# dsa1 (dihydrolipoamide S-acyltransferase), Haloferax volcanii [HVO_2960]

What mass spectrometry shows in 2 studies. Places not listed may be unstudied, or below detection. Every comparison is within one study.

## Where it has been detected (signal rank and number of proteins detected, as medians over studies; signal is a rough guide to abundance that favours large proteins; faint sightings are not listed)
• cultured cells	#130 of 2200 (1 study)

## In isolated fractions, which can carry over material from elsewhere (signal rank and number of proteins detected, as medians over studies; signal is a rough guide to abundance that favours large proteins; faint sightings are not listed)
• cultured cells, soluble fraction	#260 of 2200 (1 study)
• cultured cells, membranes	#260 of 2200 (1 study)